**Tripartite attachment complex protein 102 (Tc00.1047053509207.40) in Trypanosoma cruzi**

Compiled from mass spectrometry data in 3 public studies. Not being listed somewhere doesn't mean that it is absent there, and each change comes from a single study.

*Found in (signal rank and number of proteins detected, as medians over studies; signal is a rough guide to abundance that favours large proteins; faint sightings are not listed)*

• cultured cells (Trypanosoma cruzi with Rattus norvegicus) | no. 130 of 3100 (1 study)
• cultured cells | no. 540 of 2600 (2 studies, 200 to 870)
• amastigotes | no. 820 of 4700 (1 study)
• epimastigotes | no. 1700 of 7500 (1 study)
• trypomastigotes | no. 1400 of 3400 (1 study)

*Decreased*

• metacyclic trypomastigotes vs epimastigotes, in Trypanosoma cruzi Sylvio X10 metacyclic trypomastigotes purified from culture vs Trypanosoma cruzi Sylvio X10 epimastigotes from axenic culture: 2.6x (n=4)
• cell-derived trypomastigotes vs epimastigotes, in Trypanosoma cruzi Sylvio X10 cell culture-derived trypomastigotes from infected H9-C2 cardiomyocyte cultures vs Trypanosoma cruzi Sylvio X10 epimastigotes from axenic culture: 1.8x (n=4)